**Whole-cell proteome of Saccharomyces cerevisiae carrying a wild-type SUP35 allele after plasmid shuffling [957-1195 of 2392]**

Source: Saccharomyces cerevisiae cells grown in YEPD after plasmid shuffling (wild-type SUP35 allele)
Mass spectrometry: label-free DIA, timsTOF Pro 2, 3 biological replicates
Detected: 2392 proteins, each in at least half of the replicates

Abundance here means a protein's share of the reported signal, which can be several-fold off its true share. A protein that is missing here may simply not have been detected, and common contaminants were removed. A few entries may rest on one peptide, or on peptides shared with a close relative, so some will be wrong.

957. Hsp90 co-chaperone AHA1 (AHA1) [Q12449] [190 ppm]
958. Serine/arginine (SR)-type shuttling mRNA binding protein GBP2 (GBP2) [P25555] [190 ppm]
959. 25S rRNA (cytosine(2870)-C(5))-methyltransferase (NOP2) [P40991] [190 ppm]
960. Large ribosomal subunit protein uL4m (YML6) [P51998] [190 ppm]
961. Nucleolar protein NET1 (NET1) [P47035] [190 ppm, seen in 2 of 3]
962. GPI transamidase component GPI16 (GPI16) [P38875] [190 ppm]
963. Uncharacterized SVF1-like protein YLR225C (YLR225C) [Q05948] [190 ppm]
964. Signal recognition particle subunit SRP72 (SRP72) [P38688] [190 ppm]
965. Protein SIS1 (SIS1) [P25294] [190 ppm]
966. F(1)-ATPase inhibitor IF(1), mitochondrial (INH1) [P01097] [190 ppm, seen in 2 of 3]
967. ADP-ribosylation factor 1 (ARF1) [P11076] [190 ppm]
968. ATP-dependent DNA helicase HMI1, mitochondrial (HMI1) [Q12039] [190 ppm]
969. Phosphopantothenate--cysteine ligase CAB2 (CAB2) [P40506] [190 ppm]
970. Non-histone chromosomal protein 6A (NHP6A) [P11632] [190 ppm]
971. Large ribosomal subunit protein uL5m (MRPL7) [P36519] [190 ppm]
972. RNA exonuclease NGL2 (NGL2) [Q03264] [190 ppm]
973. Alpha-1,2-mannosyltransferase MNN2 (MNN2) [P38069] [190 ppm]
974. Proteasome subunit alpha type-2 (PRE8) [P23639] [190 ppm]
975. EGD2 [190 ppm]
976. ATP-dependent RNA helicase SUV3, mitochondrial (SUV3) [P32580] [190 ppm, seen in 2 of 3]
977. D-lactate dehydrogenase [cytochrome] 1, mitochondrial (DLD1) [P32891] [190 ppm]
978. D-3-phosphoglycerate dehydrogenase 2 (SER33) [P40510] [190 ppm]
979. Protein IMPACT homolog (YIH1) [P25637] [190 ppm]
980. A-factor-processing enzyme (STE23) [Q06010] [190 ppm]
981. Retrograde regulation protein 2 (RTG2) [P32608] [190 ppm]
982. GTP-binding protein YPT32/YPT11 (YPT32) [P51996] [190 ppm]
983. tRNA (guanine(26)-N(2))-dimethyltransferase, mitochondrial (TRM1) [P15565] [190 ppm]
984. Peptidyl-prolyl cis-trans isomerase FPR2 (FPR2) [P32472] [190 ppm]
985. GrpE protein homolog, mitochondrial (MGE1) [P38523] [190 ppm]
986. SDS24 [190 ppm]
987. Protein SUR7 (SUR7) [P54003] [190 ppm]
988. Killer toxin-resistance protein 5 (KRE5) [P22023] [190 ppm]
989. Glucosidase 2 subunit alpha (ROT2) [P38138] [190 ppm]
990. ATP synthase assembly factor FMC1, mitochondrial (FMC1) [P40491] [190 ppm]
991. Pyridoxamine 5'-phosphate oxidase homolog (YPR172W) [Q06608] [190 ppm]
992. ADP-ribosylation factor-binding protein GGA2 (GGA2) [P38817] [190 ppm]
993. Iron transport multicopper oxidase FET3 (FET3) [P38993] [190 ppm]
994. Calcium/calmodulin-dependent protein kinase II (CMK2) [P22517] [180 ppm]
995. Histidine protein methyltransferase 1 (HPM1) [P40481] [180 ppm]
996. RIX1 [180 ppm]
997. rRNA biogenesis protein RRP5 (RRP5) [Q05022] [180 ppm]
998. Serine/threonine-protein phosphatase 2B catalytic subunit A2 (CMP2) [P14747] [180 ppm]
999. YME2 [180 ppm]
1000. Glutathione S-transferase omega-like 2 (ECM4) [P36156] [180 ppm]
1001. Vesicular-fusion protein SEC18 (SEC18) [P18759] [180 ppm]
1002. Casein kinase II subunit alpha' (CKA2) [P19454] [180 ppm]
1003. MICOS complex subunit MIC10 (MIC10) [Q96VH5] [180 ppm]
1004. tRNA-dihydrouridine(20) synthase [NAD(P)+] (SMM1) [P53720] [180 ppm]
1005. Replication factor A protein 1 (RFA1) [P22336] [180 ppm]
1006. DBP5 [180 ppm]
1007. Large ribosomal subunit protein mL44 (MRPL3) [P36516] [180 ppm]
1008. Alkaline ceramidase YDC1 (YDC1) [Q02896] [180 ppm]
1009. YIM1 [180 ppm]
1010. Carbonic anhydrase (NCE103) [P53615] [180 ppm]
1011. ARF guanine-nucleotide exchange factor 2 (GEA2) [P39993] [180 ppm]
1012. MPM1 [180 ppm]
1013. Putative nitroreductase HBN1 (HBN1) [Q96VH4] [180 ppm]
1014. DNA-directed RNA polymerase III subunit RPC1 (RPO31) [P04051] [180 ppm]
1015. Mitochondrial outer membrane protein OM45 (OM45) [P16547] [180 ppm]
1016. F-actin-capping protein subunit beta (CAP2) [P13517] [180 ppm]
1017. Glutamate--cysteine ligase (GSH1) [P32477] [180 ppm]
1018. Signal recognition particle receptor subunit alpha homolog (SRP101) [P32916] [180 ppm]
1019. Ran-specific GTPase-activating protein 1 (YRB1) [P41920] [180 ppm]
1020. Protein SCO1, mitochondrial (SCO1) [P23833] [180 ppm]
1021. DNA-binding protein RAP1 (RAP1) [P11938] [180 ppm]
1022. Ribosome biogenesis protein RPF2 (RPF2) [P36160] [180 ppm]
1023. Suppressor of disruption of TFIIS (SDT1) [P53078] [180 ppm]
1024. Actin patches distal protein 1 (APD1) [P38281] [180 ppm]
1025. Sorting assembly machinery 50 kDa subunit (SAM50) [P53969] [180 ppm]
1026. ATP synthase subunit K, mitochondrial (ATP19) [P81451] [180 ppm]
1027. Phosphatidylinositol transfer protein PDR16 (PDR16) [P53860] [180 ppm]
1028. Large ribosomal subunit protein bL27m (MRP7) [P12687] [180 ppm]
1029. Actin-related protein 4 (ARP4) [P80428] [180 ppm, seen in 2 of 3]
1030. Transcription elongation factor SPT4 (SPT4) [P32914] [180 ppm]
1031. Protein ATP11, mitochondrial (ATP11) [P32453] [180 ppm]
1032. Large ribosomal subunit protein eL21B (RPL21B) [Q12672] [180 ppm, seen in 2 of 3]
1033. Small ribosomal subunit protein uS19m (RSM19) [P53733] [180 ppm, seen in 2 of 3]
1034. Protein SCM4 (SCM4) [P32564] [180 ppm, seen in 2 of 3]
1035. Alpha-1,2 mannosyltransferase KTR1 (KTR1) [P27810] [170 ppm]
1036. Reduced viability upon starvation protein 161 (RVS161) [P25343] [170 ppm]
1037. 26S proteasome regulatory subunit RPN7 (RPN7) [Q06103] [170 ppm]
1038. Protein-lysine N-methyltransferase EFM4 (EFM4) [P40516] [170 ppm]
1039. ISWI chromatin-remodeling complex ATPase ISW1 (ISW1) [P38144] [170 ppm]
1040. Ribose-phosphate pyrophosphokinase 5 (PRS5) [Q12265] [170 ppm]
1041. Clustered mitochondria protein 1 (CLU1) [Q03690] [170 ppm]
1042. IMP-specific 5'-nucleotidase 1 (ISN1) [Q99312] [170 ppm]
1043. AIM41 [170 ppm]
1044. END3 [170 ppm]
1045. INO80 [170 ppm]
1046. Dolichyl-diphosphooligosaccharide--protein glycosyltransferase subunit SWP1 (SWP1) [Q02795] [170 ppm, seen in 2 of 3]
1047. ATP synthase subunit e, mitochondrial (TIM11) [P81449] [170 ppm]
1048. Dolichyl-diphosphooligosaccharide--protein glycosyltransferase subunit WBP1 (WBP1) [P33767] [170 ppm]
1049. CCA tRNA nucleotidyltransferase, mitochondrial (CCA1) [P21269] [170 ppm]
1050. ATPase histone chaperone YTA7 (YTA7) [P40340] [170 ppm]
1051. Dolichyl-phosphate-mannose--protein mannosyltransferase 2 (PMT2) [P31382] [170 ppm]
1052. Prenylated Rab acceptor 1 (YIP3) [P53633] [170 ppm, seen in 2 of 3]
1053. Cell division control protein 3 (CDC3) [P32457] [170 ppm]
1054. Small ribosomal subunit protein uS9m (MRPS9) [P38120] [170 ppm]
1055. Aminodeoxychorismate synthase (ABZ1) [P37254] [170 ppm]
1056. Importin alpha re-exporter (CSE1) [P33307] [170 ppm]
1057. Mitochondrial hydrolase YKR070W (YKR070W) [P36151] [170 ppm]
1058. DNA polymerase delta small subunit (POL31) [P46957] [170 ppm, seen in 2 of 3]
1059. Proteasome subunit alpha type-5 (PUP2) [P32379] [170 ppm]
1060. Protein MAM3 (MAM3) [Q12296] [170 ppm]
1061. Protein BFR2 (BFR2) [Q06631] [170 ppm]
1062. Thymidylate kinase (CDC8) [P00572] [170 ppm, seen in 2 of 3]
1063. Superoxide dismutase 1 copper chaperone (CCS1) [P40202] [170 ppm]
1064. Mitochondrial import inner membrane translocase subunit TIM9 (TIM9) [O74700] [170 ppm, seen in 2 of 3]
1065. Dehydrodolichyl diphosphate synthase complex subunit RER2 (RER2) [P35196] [170 ppm]
1066. Stress protein DDR48 (DDR48) [P18899] [170 ppm, seen in 2 of 3]
1067. Pyridoxal 5'-phosphate synthase subunit SNO1 (SNO1) [Q03144] [170 ppm, seen in 2 of 3]
1068. Cytoplasmic 60S subunit biogenesis factor REH1 (REH1) [Q06709] [170 ppm, seen in 2 of 3]
1069. Hsp70/Hsp90 co-chaperone CNS1 (CNS1) [P33313] [170 ppm]
1070. Small ribosomal subunit protein uS4m (NAM9) [P27929] [170 ppm]
1071. Phosphatidylinositol transfer protein CSR1 (CSR1) [Q06705] [170 ppm]
1072. Small ribosomal subunit protein uS3m (VAR1) [P02381] [170 ppm]
1073. Phosphatidylserine decarboxylase proenzyme 1, mitochondrial (PSD1) [P39006] [170 ppm]
1074. CDP-diacylglycerol--inositol 3-phosphatidyltransferase (PIS1) [P06197] [160 ppm]
1075. Cell division control protein 10 (CDC10) [P25342] [160 ppm]
1076. Siroheme biosynthesis protein MET8 (MET8) [P15807] [160 ppm]
1077. mRNA export factor GLE1 (GLE1) [Q12315] [160 ppm, seen in 2 of 3]
1078. Probable NADPH:adrenodoxin oxidoreductase, mitochondrial (ARH1) [P48360] [160 ppm]
1079. tRNA (adenine(58)-N(1))-methyltransferase non-catalytic subunit TRM6 (GCD10) [P41814] [160 ppm]
1080. DNA damage tolerance protein RHC31 (AOS1) [Q06624] [160 ppm]
1081. Kynurenine 3-monooxygenase (BNA4) [P38169] [160 ppm]
1082. Pre-rRNA-processing protein TSR2 (TSR2) [Q06672] [160 ppm]
1083. ATP-dependent RNA helicase HAS1 (HAS1) [Q03532] [160 ppm]
1084. EIS1 [160 ppm]
1085. Nucleoporin NUP145 (NUP145) [P49687] [160 ppm]
1086. Cytochrome b-c1 complex subunit Rieske, mitochondrial (RIP1) [P08067] [160 ppm]
1087. Mitochondrial import inner membrane translocase subunit TIM17 (TIM17) [P39515] [160 ppm, seen in 2 of 3]
1088. Small ribosomal subunit protein uS10m (RSM10) [Q03201] [160 ppm]
1089. Vacuolar protein sorting-associated protein 4 (VPS4) [P52917] [160 ppm]
1090. Small ribosomal subunit protein mS47 (EHD3) [P28817] [160 ppm]
1091. Small ribosomal subunit protein uS7m (RSM7) [P47150] [160 ppm]
1092. Transcription elongation factor SPT6 (SPT6) [P23615] [160 ppm]
1093. Cell division control protein 11 (CDC11) [P32458] [160 ppm]
1094. Putative glycosyltransferase HOC1 (HOC1) [P47124] [160 ppm]
1095. Putative zinc metalloproteinase YIL108W (YIL108W) [P40483] [160 ppm]
1096. Protein ERP2 (ERP2) [P39704] [160 ppm]
1097. Structural maintenance of chromosomes protein 3 (SMC3) [P47037] [160 ppm]
1098. Frataxin homolog, mitochondrial (YFH1) [Q07540] [160 ppm, seen in 2 of 3]
1099. NADH kinase POS5, mitochondrial (POS5) [Q06892] [160 ppm]
1100. Proteasome subunit beta type-1 (PRE3) [P38624] [160 ppm]
1101. Eukaryotic translation initiation factor 2 subunit beta (SUI3) [P09064] [160 ppm]
1102. Protein PAR32 (PAR32) [Q12515] [160 ppm, seen in 2 of 3]
1103. DNA-directed RNA polymerases I, II, and III subunit RPABC2 (RPO26) [P20435] [160 ppm, seen in 2 of 3]
1104. Proteasome subunit beta type-6 (PRE7) [P23724] [160 ppm]
1105. UPF0495 protein YPR010C-A (YPR010C-A) [A5Z2X5] [160 ppm]
1106. Uroporphyrinogen-III C-methyltransferase (MET1) [P36150] [160 ppm]
1107. tRNA (guanine(37)-N(1))-methyltransferase (TRM5) [P38793] [160 ppm]
1108. Protein-lysine N-methyltransferase EFM5 (EFM5) [P53200] [160 ppm]
1109. Protein ISD11 (ISD11) [Q6Q560] [160 ppm, seen in 2 of 3]
1110. RCF1 [160 ppm]
1111. Pyruvate carboxylase 1 (PYC1) [P11154] [160 ppm]
1112. Ankyrin repeat-containing protein YGL242C (YGL242C) [P53066] [160 ppm]
1113. Ribosome biogenesis protein MAK21 (MAK21) [Q12176] [160 ppm]
1114. Vacuolar lysine transporter YPQ1 (YPQ1) [Q12010] [160 ppm]
1115. Coatomer subunit beta (SEC26) [P41810] [160 ppm]
1116. Uncharacterized peptidase YFR006W (YFR006W) [P43590] [160 ppm]
1117. Protein N-terminal amidase (NTA1) [P40354] [160 ppm]
1118. NAD-capped RNA hydrolase NPY1 (NPY1) [P53164] [150 ppm]
1119. Mitochondrial translation optimization protein 1 (MTO1) [P53070] [150 ppm]
1120. Syntaxin-8 (SYN8) [P31377] [150 ppm, seen in 2 of 3]
1121. Ribonuclease Z (TRZ1) [P36159] [150 ppm]
1122. Succinate dehydrogenase [ubiquinone] flavoprotein subunit, mitochondrial (SDH1) [Q00711] [150 ppm]
1123. V-type proton ATPase subunit c' (VMA11) [P32842] [150 ppm]
1124. Large ribosomal subunit protein eL27A (RPL27A) [P0C2H6] [150 ppm, seen in 2 of 3]
1125. Large ribosomal subunit protein mL67 (MHR1) [Q06630] [150 ppm]
1126. Serine/threonine-protein kinase YPK1 (YPK1) [P12688] [150 ppm, seen in 2 of 3]
1127. DNA replication licensing factor MCM2 (MCM2) [P29469] [150 ppm]
1128. Protein transport protein SEC39 (SEC39) [Q12745] [150 ppm]
1129. N-terminal acetyltransferase A complex subunit NAT1 (NAT1) [P12945] [150 ppm]
1130. Protein RFS1 (RFS1) [P38234] [150 ppm, seen in 2 of 3]
1131. Thioredoxin reductase 2, mitochondrial (TRR2) [P38816] [150 ppm, seen in 2 of 3]
1132. Protein TMA108 (TMA108) [P40462] [150 ppm]
1133. MICOS subunit MIC26 (MIC26) [P50087] [150 ppm]
1134. Glucan 1,3-beta-glucosidase 2 (EXG2) [P52911] [150 ppm]
1135. Protein arginine N-methyltransferase 1 (HMT1) [P38074] [150 ppm]
1136. Pre-mRNA-splicing factor SNU114 (SNU114) [P36048] [150 ppm]
1137. Peroxiredoxin DOT5 (DOT5) [P40553] [150 ppm]
1138. Protein EMP47 (EMP47) [P43555] [150 ppm]
1139. CDC123 [150 ppm]
1140. Mating factor alpha-1 (MF(ALPHA)1) [P01149] [150 ppm, seen in 2 of 3]
1141. Hexaprenyl pyrophosphate synthase, mitochondrial (COQ1) [P18900] [150 ppm]
1142. Endonuclease NBR9 (NBR9) [Q08954] [150 ppm, seen in 2 of 3]
1143. Essential for maintenance of the cell wall protein 1 (EMW1) [P42842] [150 ppm]
1144. Oligomycin resistance ATP-dependent permease YOR1 (YOR1) [P53049] [150 ppm, seen in 2 of 3]
1145. AP-1 complex subunit gamma-1 (APL4) [Q12028] [150 ppm]
1146. Protein phosphatase 2C homolog 2 (PTC2) [P39966] [150 ppm]
1147. E4 ubiquitin-protein ligase UFD2 (UFD2) [P54860] [150 ppm]
1148. Nucleolar pre-ribosomal-associated protein 1 (URB1) [P34241] [150 ppm]
1149. Myosin-2 (MYO2) [P19524] [150 ppm]
1150. Thioredoxin-3, mitochondrial (TRX3) [P25372] [150 ppm]
1151. Alpha-ketoglutarate dehydrogenase subunit 4, mitochondrial (YMR31) [P19955] [150 ppm]
1152. NGG1-interacting factor 3 (NIF3) [P53081] [150 ppm]
1153. MIC60 [150 ppm]
1154. Broad-specificity phosphatase YOR283W (YOR283W) [Q12040] [150 ppm]
1155. Cell division control protein 12 (CDC12) [P32468] [150 ppm]
1156. Probable ATP-dependent kinase TDA10 (TDA10) [P42938] [150 ppm]
1157. Protein GVP36 (GVP36) [P40531] [150 ppm]
1158. 60S ribosome subunit biogenesis protein NIP7 (NIP7) [Q08962] [150 ppm]
1159. Dimethyladenosine transferase (DIM1) [P41819] [150 ppm]
1160. ERAD-associated E3 ubiquitin-protein ligase DOA10 (SSM4) [P40318] [150 ppm]
1161. Mannan endo-1,6-alpha-mannosidase DFG5 (DFG5) [Q05031] [150 ppm]
1162. General negative regulator of transcription subunit 1 (CDC39) [P25655] [140 ppm]
1163. GTP-binding protein RHO3 (RHO3) [Q00245] [140 ppm]
1164. Lysophospholipase 1 (PLB1) [P39105] [140 ppm]
1165. E3 ubiquitin-protein ligase RSP5 (RSP5) [P39940] [140 ppm]
1166. Protein EAP1 (EAP1) [P36041] [140 ppm]
1167. Negative cofactor 2 complex subunit alpha (BUR6) [P40096] [140 ppm, seen in 2 of 3]
1168. Pheromone a factor receptor (STE3) [P06783] [140 ppm, seen in 2 of 3]
1169. Actin-related protein 5 (ARP5) [P53946] [140 ppm]
1170. Calcium channel YVC1 (YVC1) [Q12324] [140 ppm]
1171. Proteasome component ECM29 (ECM29) [P38737] [140 ppm]
1172. RRP3 [140 ppm]
1173. Small ribosomal subunit protein uS17m (MRPS17) [Q03246] [140 ppm]
1174. Eukaryotic initiation factor 4F subunit p150 (TIF4631) [P39935] [140 ppm, seen in 2 of 3]
1175. SAGA complex/transcription factor TFIID complex subunit TAF6 (TAF6) [P53040] [140 ppm]
1176. TMT1 [140 ppm]
1177. Mitochondrial import receptor subunit TOM20 (TOM20) [P35180] [140 ppm]
1178. NADP-specific glutamate dehydrogenase 2 (GDH3) [P39708] [140 ppm, seen in 2 of 3]
1179. 1-acyl-sn-glycerol-3-phosphate acyltransferase (SLC1) [P33333] [140 ppm]
1180. t-SNARE VTI1 (VTI1) [Q04338] [140 ppm, seen in 2 of 3]
1181. Delta(14)-sterol reductase ERG24 (ERG24) [P32462] [140 ppm, seen in 2 of 3]
1182. Ribosome assembly protein SQT1 (SQT1) [P35184] [140 ppm]
1183. rDNA transcriptional regulator POL5 (POL5) [P39985] [140 ppm]
1184. Periodic tryptophan protein 2 (PWP2) [P25635] [140 ppm]
1185. tRNA pseudouridine synthase 4 (PUS4) [P48567] [140 ppm]
1186. Signal peptidase complex subunit 3 (SPC3) [Q12133] [140 ppm]
1187. Mannan polymerase II complex ANP1 subunit (ANP1) [P32629] [140 ppm]
1188. (R,R)-butanediol dehydrogenase (BDH1) [P39714] [140 ppm]
1189. Hsp90 co-chaperone Cdc37 (CDC37) [P06101] [140 ppm]
1190. Endoplasmic reticulum transmembrane protein 1 (YET1) [P35723] [140 ppm]
1191. SAGA complex/NuA4 acetyltransferase complex subunit TRA1 (TRA1) [P38811] [140 ppm]
1192. Nucleolar protein 13 (NOP13) [P53883] [140 ppm]
1193. Nucleoporin NUP2 (NUP2) [P32499] [140 ppm]
1194. DNA-directed RNA polymerase III subunit RPC2 (RET1) [P22276] [140 ppm]
1195. Cell division control protein 42 (CDC42) [P19073] [140 ppm]